**Kcnj5 – G protein-activated inward rectifier potassium channel 4, Rattus norvegicus**

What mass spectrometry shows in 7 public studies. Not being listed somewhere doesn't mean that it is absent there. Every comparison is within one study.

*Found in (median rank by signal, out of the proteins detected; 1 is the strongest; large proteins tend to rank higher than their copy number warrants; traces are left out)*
right atrium  #1800 of 5700 (1 study)
left atrium  #1900 of 5600 (1 study)
primitive heart tube  #2900 of 7100 (1 study)
atrial cardiomyocytes  #2500 of 4400 (1 study)
cardiomyocytes  #3500 of 5500 (1 study)
heart  #4000 of 6500 (2 studies, 3800 to 4200)
left ventricle  #3700 of 5400 (1 study)

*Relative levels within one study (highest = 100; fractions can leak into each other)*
right atrium 100, left atrium 82, left ventricle 21, right ventricle 16

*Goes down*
neonatal rat ventricular myocytes in culture | Tbx18 transduction vs GFP transduction | 1.6× (n=5)

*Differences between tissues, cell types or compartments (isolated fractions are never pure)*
heart tissue of rats | left atrium vs left ventricle | 3.9× higher (n=3)
heart tissue of rats | right atrium vs right ventricle | 6.4× higher (n=3)